# Aedes aegypti 5563786 – 60S ribosomal protein L44

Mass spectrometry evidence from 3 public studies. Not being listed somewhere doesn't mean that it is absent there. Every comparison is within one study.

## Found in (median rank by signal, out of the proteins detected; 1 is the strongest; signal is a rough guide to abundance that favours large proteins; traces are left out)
* Aag-2 cells (Aedes aegypti with Chikungunya virus)	no. 180 of 1300 (1 study)
* Aag-2 cells	no. 220 of 1400 (1 study)
* larva	no. 300 of 860 (1 study)
* testis (Aedes aegypti with Wolbachia pipientis)	no. 1400 of 2400 (1 study)